# Bos taurus Microtubule-associated protein RP/EB family member 2 (MAPRE2)

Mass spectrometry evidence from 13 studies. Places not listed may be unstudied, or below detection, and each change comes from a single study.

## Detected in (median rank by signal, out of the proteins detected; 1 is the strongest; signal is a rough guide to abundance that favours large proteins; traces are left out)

  blood serum; rank 86 of 400 (1 study)
  vitreous humor; rank 340 of 1200 (1 study)
  arcuate nucleus; rank 940 of 4300 (1 study)
  cerebral cortex; rank 560 of 1200 (1 study)
  submandibular gland; rank 1100 of 3100 (1 study)
  myoblasts; rank 1500 of 4800 (1 study)
  embryo; rank 1000 of 1700 (1 study)
  8-12 cell embryo; rank 1000 of 1600 (1 study)
  testis; rank 2700 of 4400 (1 study)
  anterior pituitary; rank 2500 of 3800 (1 study)
  kidney; rank 3400 of 5200 (1 study)

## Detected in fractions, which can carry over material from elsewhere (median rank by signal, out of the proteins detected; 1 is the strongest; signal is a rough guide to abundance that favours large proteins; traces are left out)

  vitreous humor, extracellular vesicles; rank 150 of 970 (1 study)
  blood serum, filter-retained particles; rank 270 of 1100 (1 study)

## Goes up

  small extracellular vesicles isolated by ultracentrifugation from foetal bovine serum | heat inactivation after EV depletion vs no heat inactivation | 3.1x (n=3)
  small extracellular vesicles isolated by ultracentrifugation from foetal bovine serum | heat inactivation after EV depletion vs heat inactivation before EV depletion | 2.8x (n=3)

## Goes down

  primary bovine myoblast lines derived from skeletal muscle and expanded in culture | conventional differentiation medium vs undifferentiated myoblasts in myoblast medium | 1.5x (n=2)